Title: Conditioned Plasmax medium of metastatic 786-M1A versus parental 786-O human renal carcinoma cells

786-O is a VHL-deficient clear cell renal cell carcinoma line, and 786-M1A is a clonally related derivative obtained from metastases, used to study metabolic changes that accompany metastatic progression. Both lines were grown for 24 hours in Plasmax, a medium modelled on human plasma, with 2.5% fetal bovine serum, and the spent medium was analysed by HILIC LC-MS.

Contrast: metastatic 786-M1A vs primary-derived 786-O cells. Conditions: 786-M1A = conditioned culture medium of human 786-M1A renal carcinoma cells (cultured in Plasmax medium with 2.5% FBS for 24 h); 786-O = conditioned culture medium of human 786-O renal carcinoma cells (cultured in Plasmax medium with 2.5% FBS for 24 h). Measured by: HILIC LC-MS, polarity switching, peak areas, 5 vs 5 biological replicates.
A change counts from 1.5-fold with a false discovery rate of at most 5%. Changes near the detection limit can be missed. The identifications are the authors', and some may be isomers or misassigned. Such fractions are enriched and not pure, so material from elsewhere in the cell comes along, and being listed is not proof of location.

Of 61 compounds compared, none was higher and 1 lower in “786-M1A” than in “786-O”.

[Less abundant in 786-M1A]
Phosphocholine; 1.6×, 5/5 agree, q=0.0001

Phosphocholine is lower (1.6-fold) in the 786-M1A medium than in the 786-O medium. A derived line can differ from its parent in ways unrelated to metastatic capacity.